## ruvB, Holliday junction branch migration complex subunit RuvB, Pseudomonas aeruginosa

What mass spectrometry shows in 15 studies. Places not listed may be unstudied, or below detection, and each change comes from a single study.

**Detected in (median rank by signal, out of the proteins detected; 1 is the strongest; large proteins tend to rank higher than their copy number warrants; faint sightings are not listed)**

* cultured cells (Pseudomonas aeruginosa with Pseudomonas phage WCHPA-P1)	#1200 of 3400 (1 study)
* cultured cells (Pseudomonas aeruginosa with Pseudomonas phage phiKZ)	#1500 of 3000 (2 studies, 1200 to 1800)
* cultured cells	#1500 of 2800 (13 studies, middle half 1200 to 1600)

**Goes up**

* nutrient-replete growth vs 48 h nitrogen starvation — Pseudomonas aeruginosa UCBPP-PA14 cells in MOPS minimal medium — 2.2-fold (n=4)